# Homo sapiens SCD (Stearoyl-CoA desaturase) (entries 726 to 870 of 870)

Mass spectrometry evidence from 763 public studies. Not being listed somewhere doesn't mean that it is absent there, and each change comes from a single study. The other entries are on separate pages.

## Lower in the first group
palbociclib (7 days) vs DMSO, serum-free medium for the last 24 h, in human MDA-MB-231 breast cancer cells: 1.9-fold (n=3)
Melbourne Medium vs conventional DMEM, both in 2D culture, in human MDA-MB-231 breast cancer cells: quantified only in 2D conventional (n=4)
TR-57 (150 nM, 48 h) vs DMSO vehicle, in human MDA-MB-231 triple-negative breast cancer cells: 6.6-fold (n=11)
MDA-MB-231 triple-negative breast cancer cells vs non-tumorigenic MCF-10A cells, in human MDA-MB-231 breast cancer cells vs human MCF-10A breast epithelial cells: 1.5-fold (n=9)
doxycycline-induced CTTN knockdown vs uninduced, in Mel-167 circulating melanoma tumor cell line with doxycycline-inducible CTTN shRNA: 3.5-fold (n=3)
doxycycline-induced EWSR1-FLI1 knockdown vs untreated, in human MHH-ES-1 Ewing sarcoma cells with doxycycline-inducible EWSR1-FLI1 shRNA: 2-fold (n=3)
pomalidomide (24 h) vs DMSO, in human MM.1S multiple myeloma cells: 1.4-fold (n=2)
100 nM crenolanib vs DMSO control, in human MOLM-14 acute myeloid leukemia cells: 3.8-fold (n=3)
crenolanib plus HPI-1 combination vs DMSO control, in human MOLM-14 acute myeloid leukemia cells: 3.8-fold (n=3)
differentiation time point 10 vs time point 1, in human iPSC-derived patterned motor neurons: 4.5-fold (n=2)
IGF1 supplementation vs none, day 9 of differentiation, in primary human myotubes differentiated in culture from skeletal muscle myoblasts in serum-free medium: 1.6-fold (n=4)
IGF1 supplementation vs none, day 10 of differentiation, in primary human myotubes differentiated in culture from skeletal muscle myoblasts in serum-free medium: 1.6-fold (n=4)
ALKAL2 with lorlatinib vs ALKAL2 alone, 24 h, in human NB1 neuroblastoma cells: 1.8-fold (n=2)
IFN-γ (24 h) vs no IFN-γ, both with negative control siRNA, in human NCI-H1944 lung adenocarcinoma cells: 1.3-fold (n=3)
IFN-γ (48 h) vs no IFN-γ, both with negative control siRNA, in human NCI-H1944 lung adenocarcinoma cells: 1.7-fold (n=3)
day 120 vs day 40 in hSYN1::dTomato+ neurons, in hSYN1::dTomato-positive cells FACS-sorted from telencephalic organoids grown from human H9 dual reporter stem cells: 1.8-fold (n=3)
wheldone (1 µM, 24 h) vs DMSO, in human OV231 ovarian cancer cells: 1.6-fold (n=3)
PRLX-93936 (500 nM, 10 h) vs DMSO, in human PANC-1 pancreatic cancer cells: 1.7-fold (n=3)
500 nM brequinar (7 days) vs DMSO, in human PaTu-8902 pancreatic cancer cells: 3.4-fold (n=3)
5 uM brequinar (7 days) vs DMSO, in human PaTu-8902 pancreatic cancer cells: 9.7-fold (n=3)
PC3 prostate cancer cells vs benign RWPE-1 cells, both in MEM, in human PC3 prostate cancer cells vs human RWPE-1 benign prostate epithelial cells: 2.6-fold (n=3)
compound T (48 h) vs DMSO, in human PC3 cells: quantified only in PC3 DMSO (n=3)
β-boswellic acid (50 µM, 48 h) vs untreated, in human PC-3 prostate cancer cells: 1.5-fold (n=3)
diclofenac (6 h) vs untreated, in primary human hepatocytes in culture: 3.1-fold (n=3)
interleukin-6 plus diclofenac vs interleukin-6 alone (6 h), in primary human hepatocytes in culture: 2.6-fold (n=3)
STAU1 knockdown vs control, in human RD embryonal rhabdomyosarcoma cells: 2.3-fold (n=3)
day 3 vs day 0 of neuronal induction, 2D culture, in human ReNcell neural stem cells differentiated into neurons: 1.8-fold (n=2)
day 8 vs day 0 of neuronal induction, 2D culture, in human ReNcell neural stem cells differentiated into neurons: 1.5-fold (n=2)
day 18 vs day 0 of neuronal induction, 2D culture, in human ReNcell neural stem cells differentiated into neurons: 1.7-fold (n=2)
KSFM vs MEM culture medium in RWPE-1 cells, in human RWPE-1 benign prostate epithelial cells: 2.1-fold (n=3)
CTCF degradation by IAA (48 h) vs untreated, in human SEM B-cell acute lymphoblastic leukemia cells carrying an auxin-inducible degron on CTCF: 1.5-fold (n=3)
10 µM TBBPA vs DMSO (8 days), in in vitro differentiated human SGBS adipocytes: 7.4-fold (n=4)
FT671 vs DMSO, undifferentiated, in human SH-SY5Y neuroblastoma cells: 1.6-fold (n=3)
doxycycline-induced EWSR1-FLI1 knockdown vs untreated, in human SK-ES-1 Ewing sarcoma cells with doxycycline-inducible EWSR1-FLI1 shRNA: 1.9-fold (n=3)
4 days vs 0 min of differentiation, in human pluripotent stem cells differentiating into cerebral organoids: 1.8-fold (n=4)
8 days vs 0 min of differentiation, in human pluripotent stem cells differentiating into cerebral organoids: 1.5-fold (n=4)
MZ1-resistant vs parental, in human SUM159 breast cancer cells: 5-fold (n=4)
SW620 vs SW480 cells, in human SW620 colorectal adenocarcinoma cells vs human SW480 colorectal adenocarcinoma cells: 1.4-fold (n=3)
day 60 vs day 40, in intact dorsal forebrain-enriched telencephalic organoids grown from human H9 embryonic stem cells: 1.3-fold (n=3)
Semliki Forest virus infection vs mock, in human THP-1 cells: 7.6-fold (n=4)
PMA-differentiated M0 macrophages vs undifferentiated THP-1 monocytes, in PMA-differentiated human THP-1 macrophages vs human THP-1 cells: 2.1-fold (n=3)
prostratin vs untreated, in human U1 promonocytic cells latently infected with HIV-1: 1.6-fold (n=3)
DON vs untreated, in human U1 promonocytic cells latently infected with HIV-1: 2.6-fold (n=3)
DON plus prostratin vs untreated, in human U1 promonocytic cells latently infected with HIV-1: 2.6-fold (n=3)
temozolomide for 3 days vs untreated, in human U251 glioblastoma cells under continuous temozolomide treatment: 4.4-fold (n=5)
temozolomide for 6 days vs untreated, in human U251 glioblastoma cells under continuous temozolomide treatment: 12-fold (n=5)
temozolomide for 10 days vs untreated, in human U251 glioblastoma cells under continuous temozolomide treatment: 7.1-fold (n=5)
temozolomide for 13 days vs untreated, in human U251 glioblastoma cells under continuous temozolomide treatment: 4.1-fold (n=5)
temozolomide for 21 days vs untreated, in human U251 glioblastoma cells under continuous temozolomide treatment: 1.9-fold (n=5)
prostratin vs untreated, in human U937 promonocytic cells: 2.9-fold (n=3)
DON vs untreated, in human U937 promonocytic cells: 3.1-fold (n=3)
DON plus prostratin vs untreated, in human U937 promonocytic cells: 3.1-fold (n=3)
aging vs control, in human WI-38 fibroblast cells: 7.7-fold

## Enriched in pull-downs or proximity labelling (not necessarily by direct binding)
FLAG-SPSB1 pull-down vs empty vector pull-down, in anti-FLAG pull-downs from human 293FT cells: 2.1-fold (n=4)
HA-ATL3 pull-down vs HA tag alone, mock-infected, in anti-HA pull-downs from human A549 cells constitutively expressing HA-tagged proteins: 38-fold (n=4)
HA-calnexin pull-down vs HA tag alone, mock-infected, in anti-HA pull-downs from human A549 cells constitutively expressing HA-tagged proteins: 94-fold (n=4)
HA-SARS-CoV-2 ORF3 pull-down vs control pull-down, in anti-HA pull-downs from human A549 cells expressing HA-tagged viral proteins: 7.8-fold (n=4)
HA-SARS-CoV-2 NSP6 pull-down vs control pull-down, in anti-HA pull-downs from human A549 cells expressing HA-tagged viral proteins: 2.7-fold (n=4)
NCAP-GFP-His pull-down vs GFP-His alone, both untreated, in anti-His pull-downs from human A549 lung carcinoma cells transfected with GFP-His-tagged constructs: quantified only in NCAP, untreated (n=3)
calnexin-HA pull-down vs untagged-cell pull-down, mock-infected, in anti-HA pull-downs of ER-enriched post-mitochondrial fractions from human A549 cells: 13-fold (n=6)
CD9-TurboID vs cytosolic TurboID, 240 min biotin, in streptavidin pull-downs of biotinylated proteins from CD9-knockout human A549 lung epithelial cells: 4.4-fold (n=3)
FLAG-PLIN5 pull-down vs FLAG-β-Gal pull-down, in anti-FLAG pull-downs from human AC16 cardiomyocytes: quantified only in PLIN5 wt IP (n=3)
FLAG-PLIN5(Δ461-463) pull-down vs FLAG-β-Gal pull-down, in anti-FLAG pull-downs from human AC16 cardiomyocytes: quantified only in PLIN5 Δ461-463 IP (n=3)
PLIN1-APEX2 labeling vs negative control without H2O2, both with forskolin, in neutravidin pull-downs of biotinylated proteins from human adipocytes differentiated in culture from adipose-derived progenitor cells: 23-fold (n=3)
TurboID-KCNK3 pull-down vs YFP or empty-vector control, in streptavidin pull-downs of biotinylated proteins from human cells expressing TurboID constructs: quantified only in TurboID-KCNK3 (n=4)
TXNDC15-GFP pull-down vs control IP, in GFP pull-downs from human cultured epithelial cells: 93-fold (n=2)
x-alk-IAA probe with UV vs DMSO vehicle, in neutravidin pull-downs of clicked probe-labeled proteins from human epithelial cancer cells: 5.9-fold (n=4)
x-alk-IAA probe with UV vs without UV, in neutravidin pull-downs of clicked probe-labeled proteins from human epithelial cancer cells: 4.4-fold (n=4)
wild-type envelope pull-down vs control pull-down, in anti-FLAG pull-downs from human HaCaT keratinocytes expressing FLAG-tagged dengue virus envelope protein: 4.9-fold (n=3)
E273T envelope pull-down vs control pull-down, in anti-FLAG pull-downs from human HaCaT keratinocytes expressing FLAG-tagged dengue virus envelope protein: 9.2-fold (n=3)
FLAG-BAD pull-down vs empty vector pull-down, in anti-FLAG pull-downs from human HCT116 colon cancer cells: 2.2-fold (n=6)
FLAG-HCK pull-down vs empty vector pull-down, in anti-FLAG pull-downs from human HCT116 cells: 2.5-fold (n=6)
anti-p62 immunoprecipitation vs IgG control, tetrasomy 5 cells with bafilomycin A1, in immunoprecipitates from human HCT116 colon carcinoma cells: 2.4-fold (n=4)
Kir2.1 Δ314-315 mutant BioID vs transmembrane control BioID, in BirA*-FLAG bait BioID streptavidin pull-downs from human Flp-In T-REx 293 cells: 3.7-fold (n=3)
SLC12A6 pull-down vs GFP-SH control pull-down, in Strep-Tactin pull-downs from human HEK293 cells with doxycycline-induced tagged protein expression: 210-fold (n=2)
SLC6A8 wild-type pull-down vs GFP alone, in Strep-Tactin pull-downs from human HEK293 Jump-In cells expressing Strep-HA tagged bait: 17-fold (n=2)
full-length MAGOH pull-down vs anti-FLAG control, in anti-FLAG pull-downs from human HEK-293 cells: quantified only in MAGOH full length (n=3)
MAGOH-Δ37 pull-down vs anti-FLAG control, in anti-FLAG pull-downs from human HEK-293 cells: quantified only in MAGOH-Δ37 (n=3)
TurboID-NUDT5 vs TurboID-GFP, in streptavidin pull-downs from human HEK293 Flp-In cells expressing doxycycline-induced TurboID-NUDT5, grown with adenosine and biotin vs streptavidin pull-downs from human HEK293 Flp-In cells expressing doxycycline-induced TurboID-GFP, grown with adenosine and biotin: 2-fold (n=3)
FLAG-GABARAPL1 pull-down vs control, in anti-FLAG pull-downs from human HEK293T cells: quantified only in GABARAPL1 WT (n=2)
APEX2-SEC12 vs APEX2 alone, in parental cells, in human 293T cells expressing APEX2 alone or APEX2-tagged ER exit site components: quantified only in PAR SEC12 (n=4)
APEX2-SEC12 vs APEX2 alone, in TECPR2 mutant cells, in human 293T cells expressing APEX2 alone or APEX2-tagged ER exit site components: quantified only in MUT SEC12 (n=4)
ARL6IP1 homodimer (V1-ARL6IP1/V2-ARL6IP1) pull-down vs Venus control, in GFP-Trap pull-downs from human HEK293T cells transiently expressing split-Venus constructs: 2.3-fold (n=3)
ARL6IP1-FAM134B heterodimer (V1-ARL6IP1/V2-FAM134B) pull-down vs Venus control, in GFP-Trap pull-downs from human HEK293T cells transiently expressing split-Venus constructs: 2.9-fold (n=3)
FAM134C homodimer pull-down vs Venus fragments alone, in anti-GFP pull-downs from human HEK293T cells transiently expressing split-Venus fragments: quantified only in FAM134C homodimer (n=3)
FAM134B BiCAP pull-down vs control vector pull-down, in anti-GFP BiCAP pull-downs from human HEK293T cells co-expressing V1 and V2 constructs: 3.7-fold (n=3)
FAM134B BiCAP pull-down vs control vector pull-down, both with Torin 1, in anti-GFP BiCAP pull-downs from human HEK293T cells co-expressing V1 and V2 constructs: 5.4-fold (n=3)
E6AP-Ub conjugate pull-down vs ubiquitin bait pull-down, in Strep-Tactin XT pull-downs from human HEK293T cell lysate: quantified only in E6AP-Ub bait (n=3)
wild-type envelope pull-down vs control pull-down, in anti-FLAG pull-downs from human Huh7 cells expressing FLAG-tagged dengue virus envelope protein: 12-fold (n=3)
E273T envelope pull-down vs control pull-down, in anti-FLAG pull-downs from human Huh7 cells expressing FLAG-tagged dengue virus envelope protein: 12-fold (n=3)
StcE E447D pull-down vs unenriched lysate, in StcE E447D mucin pull-downs from human K562 leukemia cell lysate vs human K562 leukemia cell lysate: 12-fold (n=3)
BLK-miniTurbo pull-down vs GFP-miniTurbo, both DMSO, in streptavidin pull-downs of miniTurbo proximity labelling in human KBM7 cells: 2-fold (n=3)
APH1A-miniTurbo pull-down vs GFP-miniTurbo, both DMSO, in streptavidin pull-downs of miniTurbo proximity labelling in human KBM7 cells: 4.1-fold (n=3)
HA-PEAK3 pull-down vs empty vector pull-down, no EGF, in anti-HA pull-downs from human MCF-10A cells: quantified only in PEAK3 no EGF (n=3)
HA-PEAK3 pull-down vs empty vector pull-down, both with EGF for 5 min, in anti-HA pull-downs from human MCF-10A cells: quantified only in PEAK3 EGF (n=3)
673A-Ald probe pull-down vs DMSO no-probe control, in streptavidin pull-downs from human cells with doxycycline-induced NRAS Q61R expression after 14 days of senescence induction: 4-fold (n=4)
Rab3b-APEX2 pull-down vs NES-APEX2 pull-down, in streptavidin pull-downs of biotinylated proteins from human umbilical vein endothelial cells (HUVEC): 2.5-fold (n=3)

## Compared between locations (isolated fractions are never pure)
embryonal carcinoma cells vs foreskin fibroblasts, in Homo sapiens: 5.6-fold lower (n=3)
adipocyte-fraction EVs vs stromal vascular fraction EVs, in Homo sapiens extracellular vesicles: 14-fold higher (n=11)
primary adipocytes vs stromal vascular fraction, in Homo sapiens: 3.6-fold higher (n=7)
isolated cerebral vessels vs bulk cortical tissue, in cortical brain tissue of healthy adult humans: 2-fold higher (n=4)
cultured fibroblasts vs cultured keratinocytes, in Homo sapiens: 6.1-fold lower (n=5)
embryonic stem cells vs foreskin fibroblasts, in Homo sapiens: 4.2-fold lower (n=3)
fibroblasts vs iPSCs, in Homo sapiens: 3.3-fold lower (n=3)
foreskin fibroblasts vs H9 embryonic stem cells, in Homo sapiens: 5.2-fold lower (n=3)
foreskin fibroblasts vs HS980 embryonic stem cells, in Homo sapiens: 5.4-fold lower (n=3)
nuclear vs cytoplasmic fraction, mock-infected, in Homo sapiens foreskin fibroblasts: 2.2-fold lower (n=3)
immortalized HCMEC/D3 cells vs primary HBMVEC, in Homo sapiens: 1.5-fold higher (n=3)
HCT116 vs HCT15 cells, both with BSA vehicle, in Homo sapiens: 1.9-fold higher (n=6)
nuclear fraction vs cytoplasmic fraction, in Homo sapiens HEK293F cells: 1.6-fold lower (n=4)
microsomes vs cell lysate, in human HEK293T cells expressing cleavable epitope-tagged REEP5: 2.5-fold higher (n=3)
microsomes vs cell lysate, in human HEK293T cells expressing cleavable epitope-tagged SEC61b: 2.4-fold higher (n=3)
HepG2 cells vs PH5CH hepatocytes, in Homo sapiens: 3.7-fold higher (n=3)
HLE cells vs PH5CH hepatocytes, in Homo sapiens: 3.3-fold higher (n=3)
HT-29 cells vs iPSCs, in Homo sapiens: 5.1-fold lower (n=3)
HUVECs vs iPSCs, in Homo sapiens: 7.2-fold lower (n=3)
hiPS cells vs HEK293 cells, both carrying inducible KRAB-dCas9, in Homo sapiens: 3.6-fold higher (n=3)
neurites vs somata, wild-type ZNF804A, in Homo sapiens iPSC-derived cortical neurons: 1.8-fold lower (n=5)
KURAMOCHI vs NIHOVCAR3 cells, in Homo sapiens: 1.7-fold lower (n=6)
KURAMOCHI vs CAOV3 cells, in Homo sapiens: 2.1-fold lower (n=6)
CD44-negative GLAST-negative oligodendrocyte-like cells vs CD44-positive GLAST-positive astrocyte-like cells, in sorted cells of the IDH1-mutant astrocytoma-derived line LGG275 after growth factor withdrawal: 4.2-fold lower (n=3)
MoVes vs small EVs, in extracellular vesicles from human MDA-MB-231 breast cancer cells: 4.7-fold higher (n=3)
hSYN1::dTomato+ neurons vs SOX2::EGFP+ progenitors at day 40, in Homo sapiens: 2.1-fold lower (n=3)
hSYN1::dTomato+ neurons vs SOX2::EGFP+ progenitors at day 60, in Homo sapiens: 1.8-fold lower (n=3)
hSYN1::dTomato+ neurons vs SOX2::EGFP+ progenitors at day 90, in Homo sapiens: 1.3-fold lower (n=3)
PC3 vs 22RV1 cells, both vehicle controls in full medium, in Homo sapiens: 3.1-fold lower (n=2)
RKO cells vs iPSCs, in Homo sapiens: 4.9-fold lower (n=3)
extruded nanovesicles vs whole cell lysate, in Homo sapiens trophectoderm stem cells: 1.9-fold higher (n=5)

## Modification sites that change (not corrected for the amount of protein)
S198 phosphorylation (O00767): 10% serum (10 min) vs untreated, in human BT-474 cells: 3.1-fold lower (n=4)
S198 phosphorylation (O00767): MRTX1257 (24 h) vs DMSO, in human NCI-H358 lung cancer cells: 1.5-fold lower (n=4)
S198 phosphorylation (O00767): activation for 6 h vs unstimulated, in human Jurkat T cells: 1.6-fold lower (n=3)
S198 phosphorylation (O00767): activation for 18 h vs unstimulated, in human Jurkat T cells: 2.3-fold lower (n=3)
S198 phosphorylation (O00767): long-term estrogen-deprived (LTED) cells in their own estrogen-free medium vs parental cells in normal medium, in human MCF7 breast cancer cells: 4.7-fold higher (n=3)
S198 phosphorylation (O00767): 2 µM rosiglitazone vs solvent control, in differentiated human SGBS adipocytes at day 12: 5.1-fold higher (n=4)
S198 phosphorylation (O00767): differentiated adipocytes (solvent) vs preadipocytes, in differentiated human SGBS adipocytes at day 12 vs human SGBS preadipocytes: quantified only in solvent (n=4)
S198 phosphorylation (O00767): 4 days vs 0 min of differentiation, in human pluripotent stem cells differentiating into cerebral organoids: 1.4-fold lower (n=4)
S198 phosphorylation (O00767): 8 days vs 0 min of differentiation, in human pluripotent stem cells differentiating into cerebral organoids: 1.6-fold lower (n=4)
S198 phosphorylation (O00767): MRTX1257 (24 h) vs DMSO, in human SW837 colorectal cancer cells: 2-fold lower (n=4)
S203 phosphorylation (O00767): copanlisib (24 h) vs vehicle control (24 h), in human pancreatic ductal adenocarcinoma cells: 2.7-fold lower (n=3)
S203 phosphorylation (O00767): copanlisib plus subasumstat (24 h) vs vehicle control (24 h), in human pancreatic ductal adenocarcinoma cells: 2.5-fold lower (n=3)
T166 phosphorylation (O00767): 10% serum (10 min) vs untreated, in human HaCaT cells: 15-fold lower (n=4)
T199 phosphorylation (O00767): 10% serum (10 min) vs untreated, in human HaCaT cells: 1.6-fold higher (n=4)
T199 phosphorylation (O00767): vvDD-IL2 vaccinia virus infection vs mock, in human PANC-1 pancreatic carcinoma cells: 1.7-fold lower (n=4)
T199 phosphorylation (O00767): 2 µM rosiglitazone vs solvent control, in differentiated human SGBS adipocytes at day 12: 5.3-fold higher (n=4)
T199 phosphorylation (O00767): differentiated adipocytes (solvent) vs preadipocytes, in differentiated human SGBS adipocytes at day 12 vs human SGBS preadipocytes: quantified only in solvent (n=4)